E3 ubiquitin-protein ligase MARCHF1 (Marchf1) in Mus musculus

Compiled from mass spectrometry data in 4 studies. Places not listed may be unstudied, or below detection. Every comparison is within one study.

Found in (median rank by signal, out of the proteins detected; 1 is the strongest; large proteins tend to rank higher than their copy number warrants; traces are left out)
- primary neurons [#6100 of 9200 (1 study)]

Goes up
- Compound 27 Elovl1 inhibitor (7 days) vs vehicle — membrane fraction of bone marrow cells from INR leukemic mice co-cultured with bone marrow endothelial cells — 2.6-fold (n=3)
- bafilomycin A1 vs mock — MutuDC dendritic cell line from mouse — 6-fold (n=3)

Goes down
- anti-CD40 + IL-4 (40 h) vs naive — B cells purified from lymph nodes of adult C57BL/6 mice — quantified only in naive (n=3)
- anti-IgM (40 h) vs naive — B cells purified from lymph nodes of adult C57BL/6 mice — quantified only in naive (n=3)
- anti-IgM + anti-CD40 (40 h) vs naive — B cells purified from lymph nodes of adult C57BL/6 mice — quantified only in naive (n=3)
- anti-IgM + anti-CD40 + IL-4 (40 h) vs naive — B cells purified from lymph nodes of adult C57BL/6 mice — quantified only in naive (n=3)
- anti-IgM + IL-4 (40 h) vs naive — B cells purified from lymph nodes of adult C57BL/6 mice — quantified only in naive (n=3)
- CpG vs mock — MutuDC dendritic cell line from mouse — quantified only in mock (n=3)

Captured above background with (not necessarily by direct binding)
- PSD95-TurboID in stratum radiatum vs control TurboID — biotinylated proteins captured from hippocampal CA1 of mice — quantified only in Stratum radiatum (n=4)